# Amuc_1489 Guanylate kinase in Akkermansia muciniphila

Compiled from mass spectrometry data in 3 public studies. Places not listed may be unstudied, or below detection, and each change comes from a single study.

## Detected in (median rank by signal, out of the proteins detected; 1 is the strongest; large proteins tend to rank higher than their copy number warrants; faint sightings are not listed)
• cultured cells: no. 970 of 1500 (1 study)
• feces (Mus musculus with Bacteroides caecimuris with Akkermansia muciniphila): no. 2500 of 3900 (1 study)

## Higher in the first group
• feces of gnotobiotic mice colonized with Bacteroides caecimuris; added Akkermansia muciniphila vs Bacteroides caecimuris alone, in control mice: quantified only in wild type, +Akkermansia (n=6)

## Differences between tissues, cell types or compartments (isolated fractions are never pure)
• secreted fractions of Akkermansia muciniphila culture medium; extracellular vesicles vs EV-free supernatant: 7.8× lower (n=3)